Title: Med26 (Mediator of RNA polymerase II transcription subunit 26), Mus musculus

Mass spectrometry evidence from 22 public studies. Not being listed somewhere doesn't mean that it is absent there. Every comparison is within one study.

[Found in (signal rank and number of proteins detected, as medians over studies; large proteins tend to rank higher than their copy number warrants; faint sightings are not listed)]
NIH-3T3 cells | no. 2500 of 5700 (1 study)
round spermatids | no. 3400 of 7000 (1 study)
activated CD4+ T cells | no. 3100 of 4600 (2 studies)
hepatoma cells | no. 4300 of 8600 (1 study)
spermatogonia | no. 4500 of 7300 (1 study)
spermatocytes | no. 4400 of 7000 (1 study)
embryonic stem cells | no. 4300 of 6800 (3 studies, 4000 to 5500)
muscle stem cells | no. 4400 of 6900 (1 study)
pluripotent stem cells | no. 4700 of 7000 (1 study)
blood progenitor cells | no. 5700 of 8300 (1 study)

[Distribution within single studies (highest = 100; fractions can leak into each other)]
fractions of neural stem cells: nucleus 100, whole 33, cytosol 25

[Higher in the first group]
primary B cells from mouse lymph nodes; activated vs naive: 4.5x (n=3)
B cells purified from lymph nodes of adult C57BL/6 mice; anti-IgM (40 h) vs naive: 2.4x (n=3)
B cells purified from lymph nodes of adult C57BL/6 mice; anti-IgM + anti-CD40 (40 h) vs naive: 2.4x (n=3)
B cells purified from lymph nodes of adult C57BL/6 mice; anti-IgM + anti-CD40 + IL-4 (40 h) vs naive: 2.6x (n=3)
B cells purified from lymph nodes of adult C57BL/6 mice; anti-IgM + IL-4 (40 h) vs naive: 2.5x (n=3)
intestinal epithelial cells isolated from the colon of mice; wild-type Citrobacter rodentium infection vs uninfected: 1.5x (n=2)
oocytes isolated from mouse ovaries; postnatal day 15 vs day 10: 2.7x (n=6)
sorted male germ cells from mouse testis; early pachytene vs zygotene spermatocytes: 1.8x (n=3)

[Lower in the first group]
primary hepatocytes isolated from liver of adult male C57BL/6NTac mice and 2D-cultured vs liver of adult male C57BL/6NTac mice; 24 h 2D culture of primary hepatocytes vs whole liver: quantified only in Liver (n=8)

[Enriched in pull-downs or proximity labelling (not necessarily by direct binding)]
streptavidin pull-downs of nuclear lysates from mouse embryonic stem cells expressing BASU-tagged constructs; TAF3 reader-BASU pull-down vs nuclear BASU alone: quantified only in TAF3 reader (n=4)

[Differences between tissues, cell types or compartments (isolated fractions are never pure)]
mouse neural stem cells; nucleus vs whole cell input: 3.1x higher (n=4)
mouse neural stem cells; nucleus vs cytosol: 3.8x higher (n=4)

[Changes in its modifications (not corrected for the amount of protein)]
S232 phosphorylation (Q7TN02): mouse Ba/F3 pro-B cells expressing JAK2; JAK2 V617F vs wild-type JAK2, both untreated: 1.7x lower (n=4)
S232 phosphorylation (Q7TN02): mouse Ba/F3 pro-B cells expressing JAK2 V617F; MEK inhibitor vs DMSO: quantified only in MEK inhibitor (n=4)
S337 phosphorylation (Q7TN02): mouse NMuMG mammary epithelial cells stably expressing the indicated construct; Fgfr2 lacking exon 18 overexpression vs GFP: quantified only in GFP control (n=4)
S361 phosphorylation (Q7TN02): mouse 3T3-L1 adipocytes differentiated in culture; chronic insulin vs untreated, both insulin-stimulated: 2x higher (n=4)
S361 phosphorylation (Q7TN02): ULK1/ULK2 double knockout mouse embryonic fibroblasts; HBSS starvation (1 h) vs fed DMEM, in ULK1-re-expressing cells: 1.7x lower (n=5)
S435 phosphorylation (Q7TN02): mouse 3T3-L1 adipocytes differentiated in culture; chronic insulin vs untreated, both insulin-stimulated: 1.7x higher (n=4)
S435 phosphorylation (Q7TN02): mouse Ba/F3 pro-B cells expressing JAK2; JAK2 V617F vs wild-type JAK2, both untreated: 1.8x lower (n=4)
S435 phosphorylation (Q7TN02): mouse NMuMG mammary epithelial cells stably expressing the indicated construct; Fgfr2 lacking exon 18 vs full-length Fgfr2: quantified only in Fgfr2-FL (n=4)
S458 phosphorylation (Q7TN02): Erk1-knockout, Erk2-null mouse embryonic stem cells expressing analogue-sensitive Erk2 Q103A and inducible cRAF-ErT2; 4OHT induction of cRAF-ErT2 (2 h) vs non-induced, both with DMSO: 2.4x higher (n=3)
S458 phosphorylation (Q7TN02): Erk1-knockout, Erk2-null mouse embryonic stem cells expressing analogue-sensitive Erk2 Q103A and inducible cRAF-ErT2; 1-NM-PP1 vs DMSO pretreatment, both with 4OHT induction: 2.2x lower (n=3)